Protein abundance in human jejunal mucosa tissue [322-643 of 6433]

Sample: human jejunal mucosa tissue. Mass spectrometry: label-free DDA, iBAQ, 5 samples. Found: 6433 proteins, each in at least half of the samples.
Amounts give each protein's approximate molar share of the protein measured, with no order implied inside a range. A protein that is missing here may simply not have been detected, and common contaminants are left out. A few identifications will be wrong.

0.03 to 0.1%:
  A1BG – Alpha-1B-glycoprotein
  ABHD14B – Putative protein-lysine deacylase ABHD14B
  ABRACL – Costars family protein ABRACL
  ACADM – Medium-chain specific acyl-CoA dehydrogenase, mitochondrial
  ACO1 – Cytoplasmic aconitate hydratase
  ACOX1 – Peroxisomal acyl-coenzyme A oxidase 1
  Actr2 – Actin-related protein 2
  ACY3 – N-acyl-aromatic-L-amino acid amidohydrolase (carboxylate-forming)
  ADH5 – Alcohol dehydrogenase class-3
  ADIRF – Adipogenesis regulatory factor
  AGMAT – Guanidino acid hydrolase, mitochondrial
  AHCY – Adenosylhomocysteinase
  ALDH16A1 – Aldehyde dehydrogenase family 16 member A1
  ALDH9A1 – 4-trimethylaminobutyraldehyde dehydrogenase
  AMBP – Protein AMBP
  ANP32E – Acidic leucine-rich nuclear phosphoprotein 32 family member E
  ANXA1 – Annexin A1
  AOC3 – Amine oxidase [copper-containing] 3
  APEX1 – DNA repair nuclease/redox regulator APEX1
  APOA2 – Apolipoprotein A-II
  APOC2 – Apolipoprotein C-II
  ARHGDIA – Rho GDP-dissociation inhibitor 1
  ARPC5 – Actin-related protein 2/3 complex subunit 5
  ATP5F1C – ATP synthase F(1) complex subunit gamma, mitochondrial
  ATP5ME – ATP synthase F(0) complex subunit e, mitochondrial
  ATP5PB – ATP synthase peripheral stalk subunit b, mitochondrial
  ATP5PF – ATP synthase peripheral stalk subunit F6, mitochondrial
  BID – BH3-interacting domain death agonist
  BLVRB – Flavin reductase (NADPH)
  CA1 – Carbonic anhydrase 1
  CAP1 – Adenylyl cyclase-associated protein 1
  CAPN1 – Calpain-1 catalytic subunit
  CAPZA1 – F-actin-capping protein subunit alpha-1
  CAPZB – F-actin-capping protein subunit beta
  CASP1 – Caspase-1
  CCT2 – T-complex protein 1 subunit beta
  CCT3 – T-complex protein 1 subunit gamma
  CCT5 – T-complex protein 1 subunit epsilon
  CCT7 – T-complex protein 1 subunit eta
  CDH1 – Cadherin-1
  CDH17 – Cadherin-17
  CLC – Galectin-10
  CLDN3 – Claudin-3
  CLTC – Clathrin heavy chain 1
  COL6A3 – Collagen alpha-3(VI) chain
  COMTD1 – Catechol O-methyltransferase domain-containing protein 1
  Copz1 – Coatomer subunit zeta-1
  COX6C – Cytochrome c oxidase subunit 6C
  CPT1A – Carnitine O-palmitoyltransferase 1, liver isoform
  CRIP1 – Cysteine-rich protein 1
  CS – Citrate synthase, mitochondrial
  Csrp1 – Cysteine and glycine-rich protein 1
  CTNNA1 – Catenin alpha-1
  CTSE – Cathepsin E
  CYB5R3 – NADH-cytochrome b5 reductase 3
  CYC1 – Cytochrome c1, heme protein, mitochondrial
  CYP3A4 – Cytochrome P450 3A4
  DCN – Decorin
  DDAH1 – N(G),N(G)-dimethylarginine dimethylaminohydrolase 1
  DDAH2 – Putative hydrolase DDAH2
  DDOST – Dolichyl-diphosphooligosaccharide--protein glycosyltransferase 48 kDa subunit
  DDT/DDTL – D-dopachrome decarboxylase
  DDX39B – Spliceosome RNA helicase DDX39B
  DECR1 – 2,4-dienoyl-CoA reductase [(3E)-enoyl-CoA-producing], mitochondrial
  DERL1 – Derlin-1
  DGAT1 – Diacylglycerol O-acyltransferase 1
  DLST – Dihydrolipoyllysine-residue succinyltransferase component of 2-oxoglutarate dehydrogenase complex, mitochondrial
  DNPEP – Aspartyl aminopeptidase
  DSTN – Destrin
  ECHDC2 – Enoyl-CoA hydratase domain-containing protein 2, mitochondrial
  EEF1B2 – Elongation factor 1-beta
  EEF1D – Elongation factor 1-delta
  EIF3F – Eukaryotic translation initiation factor 3 subunit F
  Eif4a1 – Eukaryotic initiation factor 4A-I
  EPHX1 – Epoxide hydrolase 1
  ERH – Enhancer of rudimentary homolog
  ERP29 – Endoplasmic reticulum resident protein 29
  ESD – S-formylglutathione hydrolase
  FABP5 – Fatty acid-binding protein 5
  FAM83H – Protein FAM83H
  FBP2 – Fructose-1,6-bisphosphatase isozyme 2
  FH – Fumarate hydratase, mitochondrial
  FLNA – Filamin-A
  FLNB – Filamin-B
  GDA – Guanine deaminase
  GFPT1 – Glutamine--fructose-6-phosphate aminotransferase [isomerizing] 1
  GGT5 – Glutathione hydrolase 5 proenzyme
  GLO1 – Lactoylglutathione lyase
  GLUD1/GLUD2 – Glutamate dehydrogenase 1, mitochondrial
  GMFB – Glia maturation factor beta
  GNA11 – Guanine nucleotide-binding protein subunit alpha-11
  GNAI2 – Guanine nucleotide-binding protein G(i) subunit alpha-2
  GORASP2 – Golgi reassembly-stacking protein 2
  GOT1 – Aspartate aminotransferase, cytoplasmic
  GOT2 – Aspartate aminotransferase, mitochondrial
  GPA33 – Cell surface A33 antigen
  GPX1 – Glutathione peroxidase 1
  GSN – Gelsolin
  H1-0 – Histone H1.0
  H3-7 – Histone H3-7
  HAAO – 3-hydroxyanthranilate 3,4-dioxygenase
  HDHD3 – Haloacid dehalogenase-like hydrolase domain-containing protein 3
  HLA-DRB1 – HLA class II histocompatibility antigen, DRB1 beta chain
  HMGB1/HMGB1P1 – High mobility group protein B1
  Hnrnpa1 – Heterogeneous nuclear ribonucleoprotein A1
  HNRNPH3 – Heterogeneous nuclear ribonucleoprotein H3
  HNRNPU – Heterogeneous nuclear ribonucleoprotein U
  HPX – Hemopexin
  HSD17B2 – 17-beta-hydroxysteroid dehydrogenase type 2
  HSD17B4 – Peroxisomal multifunctional enzyme type 2
  HSD17B8 – (3R)-3-hydroxyacyl-CoA dehydrogenase
  HSP90AB1 – Heat shock protein HSP 90-beta
  HSPA1B/HSPA1A – Heat shock 70 kDa protein 1B
  HSPA9 – Stress-70 protein, mitochondrial
  IDH2 – Isocitrate dehydrogenase [NADP], mitochondrial
  IDH3A – Isocitrate dehydrogenase [NAD] subunit alpha, mitochondrial
  IGHG2 – Immunoglobulin heavy constant gamma 2
  IGHM – Immunoglobulin heavy constant mu
  ISOC1 – Isochorismatase domain-containing protein 1
  KCTD12 – BTB/POZ domain-containing protein KCTD12
  KHK – Ketohexokinase
  LAP3 – Cytosol aminopeptidase
  LASP1 – LIM and SH3 domain protein 1
  LCT – Lactase/phlorizin hydrolase
  LDHB – L-lactate dehydrogenase B chain
  LDHC – L-lactate dehydrogenase C chain
  LGALS1 – Galectin-1
  Lsm3 – U6 snRNA-associated Sm-like protein LSm3
  MACROH2A1 – Core histone macro-H2A.1
  MEP1B – Meprin A subunit beta
  MGST3 – Glutathione S-transferase 3, mitochondrial
  MISP – Mitotic interactor and substrate of PLK1
  MOGAT2 – 2-acylglycerol O-acyltransferase 2
  MOGS – Mannosyl-oligosaccharide glucosidase
  MTCH2 – Mitochondrial carrier homolog 2
  MVP – Major vault protein
  MYH9 – Myosin-9
  MYO1A – Unconventional myosin-Ia
  NCL – Nucleolin
  NDUFA3 – NADH dehydrogenase [ubiquinone] 1 alpha subcomplex subunit 3
  NDUFA9 – NADH dehydrogenase [ubiquinone] 1 alpha subcomplex subunit 9, mitochondrial
  Ndufab1 – Acyl carrier protein, mitochondrial
  NDUFS1 – NADH-ubiquinone oxidoreductase 75 kDa subunit, mitochondrial
  NDUFS8 – NADH dehydrogenase [ubiquinone] iron-sulfur protein 8, mitochondrial
  NME3 – Nucleoside diphosphate kinase 3
  NMES1 – Normal mucosa of esophagus-specific gene 1 protein
  OGDH – 2-oxoglutarate dehydrogenase complex component E1
  OGN – Mimecan
  ORM1 – Alpha-1-acid glycoprotein 1
  PAFAH1B3 – Platelet-activating factor acetylhydrolase IB subunit alpha1
  PDHB – Pyruvate dehydrogenase E1 component subunit beta, mitochondrial
  PDIA4 – Protein disulfide-isomerase A4
  PFKL – ATP-dependent 6-phosphofructokinase, liver type
  PGM1 – Phosphoglucomutase-1
  PGRMC1 – Membrane-associated progesterone receptor component 1
  PPA1 – Inorganic pyrophosphatase
  Ppp1cb – Serine/threonine-protein phosphatase PP1-beta catalytic subunit
  Ppp2cb – Serine/threonine-protein phosphatase 2A catalytic subunit beta isoform
  PPP2R1A – Serine/threonine-protein phosphatase 2A 65 kDa regulatory subunit A alpha isoform
  PRKCSH – Glucosidase 2 subunit beta
  PRRC1 – Protein PRRC1
  PSMA3 – Proteasome subunit alpha type-3
  PSMA4 – Proteasome subunit alpha type-4
  Psma5 – Proteasome subunit alpha type-5
  PSMA6 – Proteasome subunit alpha type-6
  PSMB6 – Proteasome subunit beta type-6
  PTBP1 – Polypyrimidine tract-binding protein 1
  Ptges3 – Prostaglandin E synthase 3
  RAB11B – Ras-related protein Rab-11B
  Rab14 – Ras-related protein Rab-14
  RAB2A – Ras-related protein Rab-2A
  RAB5C – Ras-related protein Rab-5C
  RAD23B – UV excision repair protein RAD23 homolog B
  Rhoc – Rho-related GTP-binding protein RhoC
  RNASE2 – Non-secretory ribonuclease
  RPL13 – Large ribosomal subunit protein eL13
  RPL14 – Large ribosomal subunit protein eL14
  RPL18A – Large ribosomal subunit protein eL20
  Rpl22 – Large ribosomal subunit protein eL22
  Rpl23 – Large ribosomal subunit protein uL14
  Rpl38 – Large ribosomal subunit protein eL38
  RPL39P5/RPL39 – Putative ribosomal protein eL39-like 5
  RPL4 – Large ribosomal subunit protein uL4
  RPL7A – Large ribosomal subunit protein eL8
  RPLP0/RPLP0P6 – Large ribosomal subunit protein uL10
  RPN2 – Dolichyl-diphosphooligosaccharide--protein glycosyltransferase subunit 2
  Rps11 – Small ribosomal subunit protein uS17
  Rps13 – Small ribosomal subunit protein uS15
  RPS16 – Small ribosomal subunit protein uS9
  Rps17 – Small ribosomal subunit protein eS17
  Rps18 – Small ribosomal subunit protein uS13
  Rps28 – Small ribosomal subunit protein eS28
  RPS4X – Small ribosomal subunit protein eS4, X isoform
  Rps7 – Small ribosomal subunit protein eS7
  Rps8 – Small ribosomal subunit protein eS8
  Rps9 – Small ribosomal subunit protein uS4
  SAR1B – Small COPII coat GTPase SAR1B
  SCP2 – Sterol carrier protein 2
  SCRN2 – Secernin-2
  SDHA – Succinate dehydrogenase [ubiquinone] flavoprotein subunit, mitochondrial
  SDHB – Succinate dehydrogenase [ubiquinone] iron-sulfur subunit, mitochondrial
  SEC22B – Vesicle-trafficking protein SEC22b
  SH3BGRL – Adapter SH3BGRL
  SLC25A1 – Tricarboxylate transport protein, mitochondrial
  SLC25A11 – Mitochondrial 2-oxoglutarate/malate carrier protein
  SLC27A4 – Long-chain fatty acid transport protein 4
  SLC6A19 – Sodium-dependent neutral amino acid transporter B(0)AT1
  SLIRP – SRA stem-loop-interacting RNA-binding protein, mitochondrial
  Snrpe – Small nuclear ribonucleoprotein E
  Snrpf – Small nuclear ribonucleoprotein F
  SOD2 – Superoxide dismutase [Mn], mitochondrial
  SORD – Sorbitol dehydrogenase
  SPR – Sepiapterin reductase
  SRP72 – Signal recognition particle subunit SRP72
  Srsf1 – Serine/arginine-rich splicing factor 1
  SSR1 – Translocon-associated protein subunit alpha
  STOML2 – Stomatin-like protein 2, mitochondrial
  SUCLA2 – Succinate--CoA ligase [ADP-forming] subunit beta, mitochondrial
  SUCLG1 – Succinate--CoA ligase [ADP/GDP-forming] subunit alpha, mitochondrial
  SULT1A1 – Sulfotransferase 1A1
  SULT1B1 – Sulfotransferase 1B1
  Sumo2 – Small ubiquitin-related modifier 2
  SYNGR2 – Synaptogyrin-2
  TAF15 – TATA-binding protein-associated factor 2N
  TALDO1 – Transaldolase
  TCP1 – T-complex protein 1 subunit alpha
  TFF3 – Trefoil factor 3
  TFG – Protein TFG
  TKT – Transketolase
  TMEM30B – Cell cycle control protein 50B
  TMEM33 – Transmembrane protein 33
  TMT1A – Thiol S-methyltransferase TMT1A
  TOMM22 – Mitochondrial import receptor subunit TOM22 homolog
  TPM3 – Tropomyosin alpha-3 chain
  TPP1 – Tripeptidyl-peptidase 1
  Tubb2b – Tubulin beta-2B chain
  TUFM – Elongation factor Tu, mitochondrial
  TXNDC17 – Thioredoxin domain-containing protein 17
  TXNDC5 – Thioredoxin domain-containing protein 5
  UBE2D3 – Ubiquitin-conjugating enzyme E2 D3
  UBE2N – Ubiquitin-conjugating enzyme E2 N
  UBQLN1 – Ubiquilin-1
  UGDH – UDP-glucose 6-dehydrogenase
  UQCR10 – Cytochrome b-c1 complex subunit 9
  UQCRB – Cytochrome b-c1 complex subunit 7
  UQCRFS1 – Cytochrome b-c1 complex subunit Rieske, mitochondrial
  VAT1 – Synaptic vesicle membrane protein VAT-1 homolog
  VCL – Vinculin
  WDR1 – WD repeat-containing protein 1
  XPNPEP1 – Xaa-Pro aminopeptidase 1
  XPNPEP2 – Xaa-Pro aminopeptidase 2
  XRCC6 – X-ray repair cross-complementing protein 6
  YBX1 – Y-box-binding protein 1
  Ywhag – 14-3-3 protein gamma

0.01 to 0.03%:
  AIFM1 – Apoptosis-inducing factor 1, mitochondrial
  AK3 – GTP:AMP phosphotransferase AK3, mitochondrial
  ANP32A – Acidic leucine-rich nuclear phosphoprotein 32 family member A
  AOC1 – Diamine oxidase [copper-containing]
  CALR – Calreticulin
  CCT8 – T-complex protein 1 subunit theta
  CDHR2 – Cadherin-related family member 2
  CDIPT – CDP-diacylglycerol--inositol 3-phosphatidyltransferase
  COPE – Coatomer subunit epsilon
  COPG1 – Coatomer subunit gamma-1
  CTNNB1 – Catenin beta-1
  CTSZ – Cathepsin Z
  CYP2S1 – Cytochrome P450 2S1
  DHRS1 – Dehydrogenase/reductase SDR family member 1
  EFHD2 – EF-hand domain-containing protein D2
  EIF5A/EIF5AL1 – Eukaryotic translation initiation factor 5A-1
  Ewsr1 – RNA-binding protein EWS
  FAHD1 – Oxaloacetate tautomerase FAHD1, mitochondrial
  GALE – UDP-glucose 4-epimerase
  GALM – Galactose mutarotase
  GLOD4 – Glyoxalase domain-containing protein 4
  GRHPR – Glyoxylate reductase/hydroxypyruvate reductase
  GSR – Glutathione reductase, mitochondrial
  HLA-C – HLA class I histocompatibility antigen, C alpha chain
  HNRNPF – Heterogeneous nuclear ribonucleoprotein F
  IGHG4 – Immunoglobulin heavy constant gamma 4
  LMAN2 – Vesicular integral-membrane protein VIP36
  LPCAT3 – Lysophospholipid acyltransferase 5
  LRPPRC – Leucine-rich PPR motif-containing protein, mitochondrial
  LYPLA1 – Acyl-protein thioesterase 1
  NDUFA5 – NADH dehydrogenase [ubiquinone] 1 alpha subcomplex subunit 5
  NDUFV1 – NADH dehydrogenase [ubiquinone] flavoprotein 1, mitochondrial
  NPM1 – Nucleophosmin
  PCSK1N – ProSAAS
  PDLIM2 – PDZ and LIM domain protein 2
  PSMA1 – Proteasome subunit alpha type-1
  PSMB1 – Proteasome subunit beta type-1
  RBMX – RNA-binding motif protein, X chromosome
  REG1A – Lithostathine-1-alpha
  RPL10 – Large ribosomal subunit protein uL16
  Rpl11 – Large ribosomal subunit protein uL5
  RPL13A – Large ribosomal subunit protein uL13
  RPL18 – Large ribosomal subunit protein eL18
  Rpl23a – Large ribosomal subunit protein uL23
  Rpl24 – Large ribosomal subunit protein eL24
  Rpl27 – Large ribosomal subunit protein eL27
  Rpl30 – Large ribosomal subunit protein eL30
  RPL5 – Large ribosomal subunit protein uL18
  RPL6 – Large ribosomal subunit protein eL6
  RPL9 – Large ribosomal subunit protein uL6
  RPN1 – Dolichyl-diphosphooligosaccharide--protein glycosyltransferase subunit 1
  RPS10 – Small ribosomal subunit protein eS10
  Rps15a – Small ribosomal subunit protein uS8
  SEC13 – Protein SEC13 homolog
  SEC24A – Protein transport protein Sec24A
  SHPK – Sedoheptulokinase
  SLC25A20 – Mitochondrial carnitine/acylcarnitine carrier protein
  SLC25A24 – Mitochondrial adenyl nucleotide antiporter SLC25A24
  SLC39A4 – Zinc transporter ZIP4
  Snrpd1 – Small nuclear ribonucleoprotein Sm D1
  Snrpd3 – Small nuclear ribonucleoprotein Sm D3
  SYNJ2BP – Synaptojanin-2-binding protein
  TGFBI – Transforming growth factor-beta-induced protein ig-h3
  TSPO – Translocator protein
  TTC38 – Tetratricopeptide repeat protein 38
  TTR – Transthyretin
  U2af1 – Splicing factor U2AF 35 kDa subunit
  UGT1A6 – UDP-glucuronosyltransferase 1A6